Title: PG 42:11

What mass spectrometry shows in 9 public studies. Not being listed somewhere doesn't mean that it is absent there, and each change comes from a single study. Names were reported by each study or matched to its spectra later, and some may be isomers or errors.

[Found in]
• liver (Mus musculus) — 3 studies
• kidney (Mus musculus) — 2 studies
• Hep3B cells (Homo sapiens) — 1 study
• blood plasma (Mus musculus) — 1 study
• retina (Mus musculus) — 1 study
• sciatic nerve (Mus musculus) — 1 study
• epididymal adipose tissue (Mus musculus) — 1 study
• cerebral cortex (Mus musculus) — 1 study
• skeletal muscle (Mus musculus) — 1 study
• distal colon (Rattus norvegicus) — 1 study
• intestinal neoplasm (Rattus norvegicus) — 1 study

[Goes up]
• aged (112 weeks) vs young (8 weeks) — cerebral cortex of male C57BL/6J mice — 1.7-fold (n=5)
• fish oil vs control — colon of rats — 7.6-fold (n=3)
• fish oil vs no fish oil, without tumor — distal colon of rats — 7.4-fold (n=3)
• fish oil vs no fish oil, with tumor — distal colon of rats — 7.7-fold (n=3)
• aged (112 weeks) vs young (8 weeks) — femoral muscle of male C57BL/6J mice — 2.8-fold (n=5)